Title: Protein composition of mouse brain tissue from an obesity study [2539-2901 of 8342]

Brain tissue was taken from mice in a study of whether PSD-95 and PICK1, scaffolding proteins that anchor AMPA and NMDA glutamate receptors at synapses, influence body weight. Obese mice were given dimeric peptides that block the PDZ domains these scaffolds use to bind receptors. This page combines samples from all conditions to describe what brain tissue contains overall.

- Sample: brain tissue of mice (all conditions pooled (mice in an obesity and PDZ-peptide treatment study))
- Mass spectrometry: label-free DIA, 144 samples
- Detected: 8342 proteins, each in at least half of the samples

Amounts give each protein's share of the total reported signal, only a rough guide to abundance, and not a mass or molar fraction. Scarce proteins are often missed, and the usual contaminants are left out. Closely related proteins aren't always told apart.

- Ppm1g, Protein phosphatase 1G [Q61074] [30 ppm]
- H2ax, Histone H2AX [P27661] [30 ppm]
- Coq6, Ubiquinone biosynthesis monooxygenase COQ6, mitochondrial [Q8R1S0] [30 ppm]
- Vipas39, Spermatogenesis-defective protein 39 homolog [Q8BGQ1] [30 ppm]
- Dtymk, Thymidylate kinase [P97930] [30 ppm]
- Pam16, Mitochondrial import inner membrane translocase subunit TIM16 [Q9CQV1] [30 ppm]
- Hmgcl, Hydroxymethylglutaryl-CoA lyase, mitochondrial [P38060] [30 ppm]
- Rasa3, Ras GTPase-activating protein 3 [Q60790] [30 ppm]
- Gcdh, Glutaryl-CoA dehydrogenase, mitochondrial [Q60759] [30 ppm]
- Dip2c, Dip2c protein [B2RQ71] [30 ppm]
- Tmem35a, Novel acetylcholine receptor chaperone [Q9D328] [30 ppm]
- Dgkq, Diacylglycerol kinase theta [Q6P5E8] [30 ppm]
- Nudcd3, NudC domain-containing protein 3 [Q8R1N4] [30 ppm]
- Rabggtb, Geranylgeranyl transferase type-2 subunit beta [P53612] [30 ppm]
- Mcrip1, Mapk-regulated corepressor-interacting protein 1 [Q3UGS4] [30 ppm]
- Smim20, Small integral membrane protein 20 [D3Z7Q2] [30 ppm]
- Bnip1, Vesicle transport protein SEC20 [Q6QD59] [30 ppm]
- Atg4b, Cysteine protease [A0A0R4J065] [30 ppm]
- Rcn1, Reticulocalbin-1 [Q05186] [30 ppm]
- Syap1, Synapse-associated protein 1 [Q9D5V6] [30 ppm]
- Emb, Embigin [P21995] [30 ppm]
- Spcs2, Signal peptidase complex subunit 2 [Q9CYN2] [30 ppm]
- Atp6ap2, Renin receptor [Q9CYN9] [30 ppm]
- Cyld, Ubiquitin carboxyl-terminal hydrolase CYLD [Q80TQ2] [30 ppm]
- Col4a1, Collagen alpha-1(IV) chain [P02463] [30 ppm]
- Sdhd, Succinate dehydrogenase [ubiquinone] cytochrome b small subunit, mitochondrial [Q9CXV1] [30 ppm]
- Lsm8, U6 snRNA-associated Sm-like protein LSm8 [Q6ZWM4] [30 ppm]
- Camsap3, Calmodulin-regulated spectrin-associated protein 3 [Q80VC9] [30 ppm]
- Clpb, Mitochondrial disaggregase [Q60649] [30 ppm]
- Commd2, COMM domain-containing protein 2 [Q8BXC6] [29 ppm]
- Atp6v1b1, V-type proton ATPase subunit B, kidney isoform [Q91YH6] [29 ppm]
- Gstk1, Glutathione S-transferase kappa 1 [Q9DCM2] [29 ppm]
- Ppil1, Peptidyl-prolyl cis-trans isomerase-like 1 [Q9D0W5] [29 ppm]
- H1-1, Histone H1.1 [P43275] [29 ppm]
- Rapgef2, Rap guanine nucleotide exchange factor 2 [A0A0A6YWG7] [29 ppm]
- Akap5, A-kinase anchor protein 5 [D3YVF0] [29 ppm]
- Erc1, ELKS/Rab6-interacting/CAST family member 1 [Q99MI1] [29 ppm]
- Epha7, Ephrin type-A receptor 7 [Q61772] [29 ppm]
- Aprt, Adenine phosphoribosyltransferase [P08030] [29 ppm]
- Rgs17, Regulator of G-protein signaling 17 [Q9QZB0] [29 ppm]
- Ppp2r5b, Serine/threonine-protein phosphatase 2A 56 kDa regulatory subunit beta isoform [Q6PD28] [29 ppm]
- Cnksr2, Connector enhancer of kinase suppressor of ras 2 [Q80YA9] [29 ppm]
- Shank1, SH3 and multiple ankyrin repeat domains protein 1 [D3YZU5] [29 ppm]
- Nipsnap3b, Protein NipSnap homolog 3B [Q9CQE1] [29 ppm]
- Stxbp5l, Syntaxin-binding protein 5-like [Q5DQR4] [29 ppm]
- Arhgap23, Rho GTPase-activating protein 23 [Q69ZH9] [29 ppm]
- Pgam5, Serine/threonine-protein phosphatase PGAM5, mitochondrial [Q8BX10] [29 ppm]
- Slc4a3, Anion exchange protein 3 [P16283] [29 ppm]
- Tmt1a, Methyltransferase like 7A1 [Q8C6B0] [29 ppm]
- Kcnma1, Calcium-activated potassium channel subunit alpha-1 [E3VRY9] [29 ppm]
- Map1s, Microtubule-associated protein 1S [Q8C052] [29 ppm]
- Slc25a10, Mitochondrial dicarboxylate carrier [Q9QZD8] [29 ppm]
- Pitpnc1, Cytoplasmic phosphatidylinositol transfer protein 1 [Q8K4R4] [29 ppm]
- Psen1, Presenilin-1 [P49769] [29 ppm]
- Trappc6b, Trafficking protein particle complex subunit 6B [Q9D289] [29 ppm]
- Slc2a13, Proton myo-inositol cotransporter [Q3UHK1] [29 ppm]
- Ptbp1, Polypyrimidine tract-binding protein 1 [P17225] [29 ppm]
- Itih3, Inter-alpha-trypsin inhibitor heavy chain H3 [Q61704] [29 ppm]
- Baiap3, BAI1-associated protein 3 [Q80TT2] [29 ppm]
- Hdhd3, Haloacid dehalogenase-like hydrolase domain-containing protein 3 [Q9CYW4] [29 ppm]
- Copg2, Coatomer subunit gamma-2 [Q9QXK3] [29 ppm]
- Hexa, Beta-hexosaminidase subunit alpha [P29416] [29 ppm]
- Wdfy3, WD repeat and FYVE domain-containing protein 3 [Q6VNB8] [29 ppm]
- Slc9a7, Sodium/hydrogen exchanger 7 [Q8BLV3] [29 ppm]
- Rab22a, Ras-related protein Rab-22A [P35285] [29 ppm]
- Cnot1, CCR4-NOT transcription complex subunit 1 [Q6ZQ08] [29 ppm]
- Trappc9, Trafficking protein particle complex subunit 9 [Q3U0M1] [29 ppm]
- Ostf1, Osteoclast-stimulating factor 1 [Q62422] [29 ppm]
- Pde6d, Retinal rod rhodopsin-sensitive cGMP 3',5'-cyclic phosphodiesterase subunit delta [O55057] [29 ppm]
- Cdc42bpa, Serine/threonine-protein kinase MRCK alpha [E9PVY0] [29 ppm]
- Glrx5, Glutaredoxin-related protein 5, mitochondrial [Q80Y14] [29 ppm]
- Nudt16, U8 snoRNA-decapping enzyme [Q6P3D0] [29 ppm]
- Rab33a, Ras-related protein Rab-33A [P97950] [29 ppm]
- Cyria, CYFIP-related Rac1 interactor A [Q8BHZ0] [29 ppm]
- Tut7, Terminal uridylyltransferase 7 [Q5BLK4] [29 ppm]
- Ddx42, ATP-dependent RNA helicase DDX42 [Q810A7] [29 ppm]
- Ampd3, AMP deaminase 3 [O08739] [29 ppm]
- Hcfc1, Host cell factor 1 [Q61191] [29 ppm]
- Aplp2, Amyloid beta precursor like protein 2 [Q06335] [29 ppm]
- Vps28, Vacuolar protein sorting-associated protein 28 homolog [Q9D1C8] [29 ppm]
- Srp54, Signal recognition particle subunit SRP54 [P14576] [28 ppm]
- Ehbp1, EH domain-binding protein 1 [Q69ZW3] [28 ppm]
- Slc22a17, Solute carrier family 22 member 17 [A0A2I3BQG7] [28 ppm]
- Cdc42bpb, Serine/threonine-protein kinase MRCK beta [Q7TT50] [28 ppm]
- Grcc10, Protein C10 [O35127] [28 ppm]
- Arsa, Arylsulfatase A [P50428] [28 ppm]
- Plbd2, Putative phospholipase B-like 2 [Q3TCN2] [28 ppm]
- Msi2, RNA-binding protein Musashi homolog 2 [Q920Q6] [28 ppm]
- Arf6, ADP-ribosylation factor 6 [P62331] [28 ppm]
- Adcyap1, Pituitary adenylate cyclase-activating polypeptide [O70176] [28 ppm]
- Prrt1, Proline-rich transmembrane protein 1 [O35449] [28 ppm]
- Pola1, DNA polymerase alpha catalytic subunit [P33609] [28 ppm]
- Oplah, 5-oxoprolinase [Q8K010] [28 ppm]
- Gabrb1, Gamma-aminobutyric acid receptor subunit beta-1 [P50571] [28 ppm]
- Sec23ip, SEC23-interacting protein [G3X928] [28 ppm]
- Uggt1, UDP-glucose:glycoprotein glucosyltransferase 1 [Q6P5E4] [28 ppm]
- Cldnd1, Claudin domain containing 1 [E0CY63] [28 ppm]
- Scn1a, Sodium channel protein type 1 subunit alpha [A2APX8] [28 ppm]
- Dhrs4, Dehydrogenase/reductase SDR family member 4 [Q99LB2] [28 ppm]
- Vps16, Vacuolar protein sorting-associated protein 16 homolog [G3X8X7] [28 ppm]
- Cnst, Consortin [Q8CBC4] [28 ppm]
- Tars3, Threonine--tRNA ligase 2, cytoplasmic [Q8BLY2] [28 ppm]
- Ssrp1, FACT complex subunit SSRP1 [Q08943] [28 ppm]
- Scrg1, Scrapie-responsive protein 1 [O88745] [28 ppm]
- Arhgef9, Rho guanine nucleotide exchange factor 9 [Q3UTH8] [28 ppm]
- Cpt1c, Palmitoyl thioesterase CPT1C [Q8BGD5] [28 ppm]
- Fsd1l, FSD1-like protein [Q8BYN5] [28 ppm]
- Smc1a, Structural maintenance of chromosomes protein 1A [Q9CU62] [28 ppm]
- Cetn2, Centrin-2 [Q9R1K9] [28 ppm]
- Nudt5, ADP-sugar pyrophosphatase [Q9JKX6] [28 ppm]
- Rcan1, Calcipressin-1 [Q9JHG6] [28 ppm]
- Esyt2, Extended synaptotagmin-2 [Q3TZZ7] [28 ppm]
- Ttc9, Tetratricopeptide repeat protein 9A [Q3V038] [28 ppm]
- Nipal3, NIPA-like protein 3 [Q8BGN5] [28 ppm]
- Fn3k, Fructosamine-3-kinase [Q9ER35] [28 ppm]
- Rftn2, Raftlin-2 [Q8CHX7] [28 ppm]
- Ppp2r2c, Serine/threonine-protein phosphatase 2A 55 kDa regulatory subunit B gamma isoform [Q8BG02] [28 ppm]
- Tpr, Nucleoprotein TPR [F6ZDS4] [28 ppm]
- Ppih, Peptidyl-prolyl cis-trans isomerase H [Q9D868] [28 ppm]
- Abcb1a, ATP-dependent translocase ABCB1 [P21447] [28 ppm]
- Cpm, Carboxypeptidase M [Q80V42] [28 ppm]
- Phkb, Phosphorylase b kinase regulatory subunit beta [Q7TSH2] [28 ppm]
- Pls1, Plastin-1 [Q3V0K9] [28 ppm]
- Ssr4, Translocon-associated protein subunit delta [Q62186] [28 ppm]
- Nras, GTPase NRas [P08556] [28 ppm]
- Kif3c, Kinesin-like protein KIF3C [O35066] [28 ppm]
- Prrc2a, Protein PRRC2A [Q7TSC1] [28 ppm]
- Cmc1, COX assembly mitochondrial protein homolog [Q9CPZ8] [28 ppm]
- Plch2, 1-phosphatidylinositol 4,5-bisphosphate phosphodiesterase eta-2 [A2AP18] [28 ppm]
- Atg2b, Autophagy-related protein 2 homolog B [Q80XK6] [28 ppm]
- Abcf1, ATP-binding cassette sub-family F member 1 [Q6P542] [28 ppm]
- Ddx19a, ATP-dependent RNA helicase DDX19A [Q61655] [28 ppm]
- Serpina3n, Serine (or cysteine) peptidase inhibitor, clade A, member 3N [G3X8T9] [28 ppm]
- Ptk2b, Protein-tyrosine kinase 2-beta [Q9QVP9] [28 ppm]
- Fam120c, Constitutive coactivator of PPAR-gamma-like protein 2 [Q8C3F2] [28 ppm]
- Vps50, Syndetin [Q8CI71] [28 ppm]
- Cab39l, Calcium-binding protein 39-like [Q9DB16] [28 ppm]
- Emc2, ER membrane protein complex subunit 2 [Q9CRD2] [28 ppm]
- Plekhb1, Pleckstrin homology domain-containing family B member 1 [Q9QYE9] [28 ppm]
- Gmppb, Mannose-1-phosphate guanylyltransferase catalytic subunit beta [Q8BTZ7] [27 ppm]
- Kctd16, BTB/POZ domain-containing protein KCTD16 [Q5DTY9] [27 ppm]
- Scai, Protein SCAI [Q8C8N2] [27 ppm]
- Nol3, Nucleolar protein 3 [Q9D1X0] [27 ppm]
- Gamt, Guanidinoacetate N-methyltransferase [O35969] [27 ppm]
- Pik3r4, Phosphoinositide 3-kinase regulatory subunit 4 [Q8VD65] [27 ppm]
- Daam2, Disheveled-associated activator of morphogenesis 2 [Q80U19] [27 ppm]
- Psmf1, Proteasome inhibitor PI31 subunit [Q8BHL8] [27 ppm]
- Dglucy, D-glutamate cyclase, mitochondrial [Q8BH86] [27 ppm]
- Tac1, Protachykinin-1 [P41539] [27 ppm]
- Stk39, STE20/SPS1-related proline-alanine-rich protein kinase [Q9Z1W9] [27 ppm]
- Clmn, Calmin [Q8C5W0] [27 ppm]
- Rac3, Ras-related C3 botulinum toxin substrate 3 [P60764] [27 ppm]
- Selenom, Selenoprotein M [Q8VHC3] [27 ppm]
- Wdr82, WD repeat-containing protein 82 [Q8BFQ4] [27 ppm]
- Cul4b, Cullin-4B [A2A432] [27 ppm]
- Lama1, Laminin subunit alpha-1 [P19137] [27 ppm]
- Armc9, LisH domain-containing protein ARMC9 [Q9D2I5] [27 ppm]
- Tnks1bp1, 182 kDa tankyrase-1-binding protein [P58871] [27 ppm]
- Map7, Ensconsin [O88735] [27 ppm]
- Psd2, PH and SEC7 domain-containing protein 2 [Q6P1I6] [27 ppm]
- Ccdc22, Coiled-coil domain-containing protein 22 [Q9JIG7] [27 ppm]
- Gpt, Alanine aminotransferase 1 [Q8QZR5] [27 ppm]
- Ppp1r12c, Protein phosphatase 1 regulatory subunit 12C [Q3UMT1] [27 ppm]
- Spart, Spartin [Q8R1X6] [27 ppm]
- Usp8, Ubiquitin carboxyl-terminal hydrolase 8 [Q80U87] [27 ppm]
- Stk32c, Serine/threonine-protein kinase 32C [Q8QZV4] [27 ppm]
- Srgap1, SLIT-ROBO Rho GTPase-activating protein 1 [Q91Z69] [27 ppm]
- Shmt2, Serine hydroxymethyltransferase, mitochondrial [Q9CZN7] [27 ppm]
- Adrm1, Proteasomal ubiquitin receptor ADRM1 [Q9JKV1] [27 ppm]
- Pdpr, Pyruvate dehydrogenase phosphatase regulatory subunit, mitochondrial [Q7TSQ8] [27 ppm]
- Endog, Endonuclease G, mitochondrial [O08600] [27 ppm]
- Mrps16, Small ribosomal subunit protein bS16m [Q9CPX7] [27 ppm]
- Lclat1, Lysocardiolipin acyltransferase 1 [Q3UN02] [27 ppm]
- Shfl, Shiftless antiviral inhibitor of ribosomal frameshifting protein homolog [Q8CAK3] [27 ppm]
- Serpine2, Glia-derived nexin [Q07235] [27 ppm]
- Timm29, Mitochondrial import inner membrane translocase subunit Tim29 [Q8BGX2] [27 ppm]
- Cad, Multifunctional protein CAD [B2RQC6] [27 ppm]
- Vma21, Vacuolar ATPase assembly integral membrane protein Vma21 [Q78T54] [27 ppm]
- Pmm2, Phosphomannomutase 2 [Q9Z2M7] [27 ppm]
- Cdkn1b, Cyclin-dependent kinase inhibitor 1B [P46414] [27 ppm]
- Plxnb2, Plexin-B2 [B2RXS4] [27 ppm]
- Sytl2, Synaptotagmin-like protein 2 [A0A5F8MPH5] [27 ppm]
- Ttn, Titin [A2ASS6] [27 ppm]
- Itpka, Inositol-trisphosphate 3-kinase A [Q8R071] [27 ppm]
- Snap23, Synaptosomal-associated protein 23 [O09044] [27 ppm]
- Cacnb4, Voltage-dependent L-type calcium channel subunit beta-4 [Q8R0S4] [27 ppm]
- Cp, Ceruloplasmin [G3X8Q5] [27 ppm]
- Ache, Acetylcholinesterase [P21836] [27 ppm]
- Tspan3, Tetraspanin-3 [Q9QY33] [27 ppm]
- Atg9a, Autophagy-related protein 9A [Q68FE2] [27 ppm]
- Wdr54, WD repeat-containing protein 54 [Q9R0D8] [27 ppm]
- Nrbp2, Nuclear receptor-binding protein 2 [Q91V36] [27 ppm]
- Ctnnd1, Catenin delta-1 [P30999] [27 ppm]
- Srsf10, Serine/arginine-rich splicing factor 10 [Q9R0U0] [26 ppm]
- Gcn1, Stalled ribosome sensor GCN1 [E9PVA8] [26 ppm]
- Nudcd1, NudC domain-containing protein 1 [Q6PIP5] [26 ppm]
- Camsap2, Calmodulin-regulated spectrin-associated protein 2 [Q8C1B1] [26 ppm]
- Vps33b, Vacuolar protein sorting-associated protein 33B [P59016] [26 ppm]
- Stx4, Syntaxin-4 [P70452] [26 ppm]
- Dis3l2, DIS3-like exonuclease 2 [Q8CI75] [26 ppm]
- Arfgef3, Brefeldin A-inhibited guanine nucleotide-exchange protein 3 [Q3UGY8] [26 ppm]
- Sec11a, Signal peptidase complex catalytic subunit SEC11A [Q9R0P6] [26 ppm]
- Vamp7, Vesicle-associated membrane protein 7 [P70280] [26 ppm]
- Fam241b, Protein FAM241B [Q9D882] [26 ppm]
- Ptprn, Receptor-type tyrosine-protein phosphatase-like N [Q60673] [26 ppm]
- Ntrk3, NT-3 growth factor receptor [Q6VNS1] [26 ppm]
- Hp, Haptoglobin [Q61646] [26 ppm]
- Mlec, Malectin [Q6ZQI3] [26 ppm]
- Abcd3, ATP-binding cassette sub-family D member 3 [P55096] [26 ppm]
- Kcnc1, Voltage-gated potassium channel KCNC1 [P15388] [26 ppm]
- Npc2, NPC intracellular cholesterol transporter 2 [Q9Z0J0] [26 ppm]
- Uck1, Uridine-cytidine kinase 1 [P52623] [26 ppm]
- Pde10a, cAMP and cAMP-inhibited cGMP 3',5'-cyclic phosphodiesterase 10A [Q8CA95] [26 ppm]
- Limch1, LIM and calponin homology domains 1 [A0A571BG24] [26 ppm]
- Slc18a2, Synaptic vesicular amine transporter [Q8BRU6] [26 ppm]
- Dab2ip, Disabled homolog 2-interacting protein [Q3UHC7] [26 ppm]
- Celf2, CUGBP Elav-like family member 2 [Q9Z0H4] [26 ppm]
- Sec24b, SEC24 homolog B, COPII coat complex component [Q80ZX0] [26 ppm]
- Fntb, Protein farnesyltransferase subunit beta [Q8K2I1] [26 ppm]
- Rps15, Small ribosomal subunit protein uS19 [P62843] [26 ppm]
- Plppr3, Phospholipid phosphatase-related protein type 3 [Q7TPB0] [26 ppm]
- Fgf12, Fibroblast growth factor 12 [P61329] [26 ppm]
- Tm9sf1, Transmembrane 9 superfamily member 1 [Q9DBU0] [26 ppm]
- Hdgfl2, Hepatoma-derived growth factor-related protein 2 [Q3UMU9] [26 ppm]
- Elmo1, Engulfment and cell motility protein 1 [Q8BPU7] [26 ppm]
- Kcna2, Potassium voltage-gated channel subfamily A member 2 [P63141] [26 ppm]
- Nudt4, Diphosphoinositol polyphosphate phosphohydrolase 2 [Q8R2U6] [26 ppm]
- Grm7, Metabotropic glutamate receptor 7 [Q68ED2] [26 ppm]
- Eif2b3, Translation initiation factor eIF2B subunit gamma [B1AUN2] [26 ppm]
- Ublcp1, Ubiquitin-like domain-containing CTD phosphatase 1 [Q8BGR9] [26 ppm]
- Sft2d2, Vesicle transport protein SFT2B [Q8VD57] [26 ppm]
- Phospho1, Phosphoethanolamine/phosphocholine phosphatase [Q8R2H9] [26 ppm]
- Copb1, Coatomer subunit beta [Q9JIF7] [26 ppm]
- Jchain, Immunoglobulin J chain [P01592] [26 ppm]
- Plin3, Perilipin-3 [Q9DBG5] [26 ppm]
- Lama5, Laminin subunit alpha-5 [Q61001] [26 ppm]
- Dad1, Dolichyl-diphosphooligosaccharide--protein glycosyltransferase subunit DAD1 [P61804] [26 ppm]
- Cpsf7, Cleavage and polyadenylation specificity factor subunit 7 [Q8BTV2] [26 ppm]
- Cope, Coatomer subunit epsilon [O89079] [26 ppm]
- Ica1, Islet cell autoantigen 1 [P97411] [26 ppm]
- Nudcd2, NudC domain-containing protein 2 [Q9CQ48] [26 ppm]
- Snrpa1, U2 small nuclear ribonucleoprotein A' [P57784] [25 ppm]
- Mogs, Mannosyl-oligosaccharide glucosidase [Q80UM7] [25 ppm]
- Bcl2l1, Bcl-2-like protein 1 [Q64373] [25 ppm]
- Czib, CXXC motif containing zinc binding protein [Q8BHG2] [25 ppm]
- Sf3b6, Splicing factor 3B subunit 6 [P59708] [25 ppm]
- Iqgap2, Ras GTPase-activating-like protein IQGAP2 [Q3UQ44] [25 ppm]
- Usp11, Ubiquitin carboxyl-terminal hydrolase 11 [Q99K46] [25 ppm]
- Gsk3a, Glycogen synthase kinase-3 alpha [Q2NL51] [25 ppm]
- Ak5, Adenylate kinase isoenzyme 5 [Q920P5] [25 ppm]
- Cavin1, Caveolae-associated protein 1 [O54724] [25 ppm]
- Celf4, CUGBP Elav-like family member 4 [Q7TSY6] [25 ppm]
- Ago2, Protein argonaute-2 [Q8CJG0] [25 ppm]
- Arl6ip1, ADP-ribosylation factor-like 6 interacting protein 1 [A0A0U1RPY6] [25 ppm]
- Urod, Uroporphyrinogen decarboxylase [P70697] [25 ppm]
- Ptdss2, Phosphatidylserine synthase 2 [Q9Z1X2] [25 ppm]
- Agpat4, 1-acyl-sn-glycerol-3-phosphate acyltransferase delta [Q8K4X7] [25 ppm]
- Lsm12, Protein LSM12 [Q9D0R8] [25 ppm]
- Rragd, Ras-related GTP-binding protein D [Q7TT45] [25 ppm]
- Ighg2c, Immunoglobulin heavy constant gamma 2C [A0A0A6YY53] [25 ppm]
- Cnnm1, Metal transporter [A0A286YDL2] [25 ppm]
- Dusp15, Dual specificity protein phosphatase 15 [Q8R4V2] [25 ppm]
- Slc4a7, Anion exchange protein [F8VQC9] [25 ppm]
- Fgd4, FYVE, RhoGEF and PH domain-containing protein 4 [Q91ZT5] [25 ppm]
- Cox7a2l, Cytochrome c oxidase subunit 7A2-like, mitochondrial [Q61387] [25 ppm]
- Synpo, Synaptopodin [Q8CC35] [25 ppm]
- Yars2, Tyrosine--tRNA ligase, mitochondrial [Q8BYL4] [25 ppm]
- Purg, Purine-rich element-binding protein gamma [Q8R4E6] [25 ppm]
- Htra1, Serine protease HTRA1 [Q9R118] [25 ppm]
- Prrc2c, Protein PRRC2C [Q3TLH4] [25 ppm]
- Tbcd, Tubulin-specific chaperone D [Q8BYA0] [25 ppm]
- Arl2, ADP-ribosylation factor-like protein 2 [Q9D0J4] [25 ppm]
- Hsbp1, Heat shock factor-binding protein 1 [Q9CQZ1] [25 ppm]
- Rptor, Regulatory-associated protein of mTOR [A0A991EQV1] [25 ppm]
- Hip1, Huntingtin-interacting protein 1 [Q8VD75] [25 ppm]
- Spire1, Protein spire homolog 1 [Q52KF3] [25 ppm]
- Mtmr1, Phosphatidylinositol-3-phosphate phosphatase MTMR1 [Q9Z2C4] [25 ppm]
- Svop, Synaptic vesicle 2-related protein [Q8BFT9] [25 ppm]
- Actl6b, Actin-like protein 6B [Q99MR0] [25 ppm]
- Rpl18a, Large ribosomal subunit protein eL20 [P62717] [25 ppm]
- Prkaa1, 5'-AMP-activated protein kinase catalytic subunit alpha-1 [Q5EG47] [25 ppm]
- Pla2g7, Platelet-activating factor acetylhydrolase [Q60963] [25 ppm]
- Pcyox1, Prenylcysteine oxidase 1 [Q9CQF9] [25 ppm]
- Pex19, Peroxisomal biogenesis factor 19 [Q8VCI5] [25 ppm]
- Prodh, Proline dehydrogenase 1, mitochondrial [Q9WU79] [25 ppm]
- Rnps1, RNA-binding protein with serine-rich domain 1 [Q99M28] [25 ppm]
- Ctps2, CTP synthase 2 [P70303] [25 ppm]
- Ajm1, Apical junction component 1 homolog [A2AJA9] [25 ppm]
- Wdr44, WD repeat-containing protein 44 [Q6NVE8] [25 ppm]
- Maged1, Melanoma-associated antigen D1 [Q9QYH6] [25 ppm]
- Nrip2, Nuclear receptor-interacting protein 2 [Q9JHR9] [25 ppm]
- Syne1, Nesprin-1 [Q6ZWR6] [25 ppm]
- Csnk1d, Casein kinase I isoform delta [Q9DC28] [25 ppm]
- Fxr2, FMR1 autosomal homolog 2 [A0A991EKZ2] [25 ppm]
- Sarm1, NAD(+) hydrolase SARM1 [Q6PDS3] [25 ppm]
- RO60, RNA-binding protein Ro60 [O08848] [25 ppm]
- Usp46, Ubiquitin carboxyl-terminal hydrolase 46 [P62069] [24 ppm]
- Hmgb3, High mobility group protein B3 [O54879] [24 ppm]
- Tfrc, Transferrin receptor protein 1 [Q62351] [24 ppm]
- Vps13a, Intermembrane lipid transfer protein VPS13A [Q5H8C4] [24 ppm]
- Rab27a, Ras-related protein Rab-27A [Q9ERI2] [24 ppm]
- Esyt1, Extended synaptotagmin-1 [Q3U7R1] [24 ppm]
- Zer1, Protein zer-1 homolog [Q80ZJ6] [24 ppm]
- Rexo2, Oligoribonuclease, mitochondrial [Q9D8S4] [24 ppm]
- Coq7, NADPH-dependent 3-demethoxyubiquinone 3-hydroxylase, mitochondrial [P97478] [24 ppm]
- Micu1, Calcium uptake protein 1, mitochondrial [Q8VCX5] [24 ppm]
- Trim32, E3 ubiquitin-protein ligase TRIM32 [Q8CH72] [24 ppm]
- Hspa12b, Heat shock 70 kDa protein 12B [Q9CZJ2] [24 ppm]
- Sephs1, Selenide, water dikinase 1 [Q8BH69] [24 ppm]
- Rpl24, Large ribosomal subunit protein eL24 [Q8BP67] [24 ppm]
- Lrriq1, Leucine-rich repeat- and IQ domain-containing protein 1 [Q0P5X1] [24 ppm]
- Tomm40l, Mitochondrial import receptor subunit TOM40B [Q9CZR3] [24 ppm]
- Gtf2i, General transcription factor II-I [Q3UHU8] [24 ppm]
- Ccdc93, Coiled-coil domain-containing protein 93 [Q7TQK5] [24 ppm]
- Ralbp1, RalA-binding protein 1 [Q62172] [24 ppm]
- Amdhd2, N-acetylglucosamine-6-phosphate deacetylase [Q8JZV7] [24 ppm]
- Larp1, La-related protein 1 [Q6ZQ58] [24 ppm]
- Mydgf, Myeloid-derived growth factor [Q9CPT4] [24 ppm]
- Stmn2, Stathmin-2 [P55821] [24 ppm]
- Reps2, RalBP1-associated Eps domain-containing protein 2 [Q80XA6] [24 ppm]
- Ak4, Adenylate kinase 4, mitochondrial [Q9WUR9] [24 ppm]
- Chmp1b2, Charged multivesicular body protein 1B2 [Q9CQD4] [24 ppm]
- Gm21985, Predicted gene 21985 [Q6P6P5] [24 ppm]
- Ppat, Amidophosphoribosyltransferase [Q8CIH9] [24 ppm]
- Chmp2b, Charged multivesicular body protein 2b [Q8BJF9] [24 ppm]
- Stmn3, Stathmin-3 [O70166] [24 ppm]
- Lmtk3, Serine/threonine-protein kinase LMTK3 [Q5XJV6] [24 ppm]
- Dcakd, Dephospho-CoA kinase domain-containing protein [Q8BHC4] [24 ppm]
- Cbx5, Chromobox protein homolog 5 [Q61686] [24 ppm]
- Lrrc8a, Volume-regulated anion channel subunit LRRC8A [Q80WG5] [24 ppm]
- S1pr1, Sphingosine 1-phosphate receptor 1 [O08530] [24 ppm]
- Etnppl, Ethanolamine-phosphate phospho-lyase [Q8BWU8] [24 ppm]
- Camlg, Guided entry of tail-anchored proteins factor CAMLG [P49070] [24 ppm]
- Psmg2, Proteasome assembly chaperone 2 [Q9EST4] [24 ppm]
- Fat1, FAT atypical cadherin 1 [A0A1L1SQU7] [24 ppm]
- Mindy1, Ubiquitin carboxyl-terminal hydrolase MINDY-1 [Q76LS9] [24 ppm]
- Cluh, Clustered mitochondria protein homolog [Q5SW19] [24 ppm]
- Rab31, Ras-related protein Rab-31 [Q921E2] [24 ppm]
- Gucy1a2, Guanylate cyclase soluble subunit alpha-2 [F8VQK3] [24 ppm]
- Borcs5, BLOC-1-related complex subunit 5 [Q9D920] [24 ppm]
- Cdk16, Cyclin-dependent kinase 16 [Q04735] [24 ppm]
- Slirp, SRA stem-loop-interacting RNA-binding protein, mitochondrial [Q9D8T7] [24 ppm]
- Armc8, Armadillo repeat-containing protein 8 [G3X920] [24 ppm]
- Abraxas2, BRISC complex subunit Abraxas 2 [Q3TCJ1] [24 ppm]
- Sqor, Sulfide:quinone oxidoreductase, mitochondrial [Q9R112] [24 ppm]
- Cd99l2, CD99 antigen-like protein 2 [Q8BIF0] [24 ppm]
- Scyl2, SCY1-like protein 2 [Q8CFE4] [24 ppm]
- Tmub1, Transmembrane and ubiquitin-like domain-containing protein 1 [Q9JMG3] [24 ppm]
- Gm2a, Ganglioside GM2 activator [Q60648] [24 ppm]
- Ube2r2, Ubiquitin-conjugating enzyme E2 R2 [Q6ZWZ2] [24 ppm]
- Stat6, Signal transducer and transcription activator 6 [P52633] [24 ppm]
- Kalrn, Kalirin [A2CG49] [24 ppm]
- Snap29, Synaptosomal-associated protein 29 [Q9ERB0] [24 ppm]
- Cyp2d22, Cytochrome P450 [Q9JKY7] [24 ppm]
- Edc4, Enhancer of mRNA-decapping protein 4 [G5E896] [24 ppm]
- Flna, Filamin-A [Q8BTM8] [24 ppm]
- Uros, Uroporphyrinogen-III synthase [P51163] [24 ppm]
- Cr1l, Complement component receptor 1-like protein [Q64735] [24 ppm]
- Pgbd5, PiggyBac transposable element-derived protein 5 [D3YZI9] [24 ppm]
- Crtac1, Cartilage acidic protein 1 [Q8R555] [24 ppm]
- Prpf40a, Pre-mRNA-processing factor 40 homolog A [A0A6Q6PUT5] [24 ppm]
- Vps36, Vacuolar protein-sorting-associated protein 36 [Q91XD6] [24 ppm]
- Nt5m, 5'(3')-deoxyribonucleotidase, mitochondrial [Q8VCE6] [24 ppm]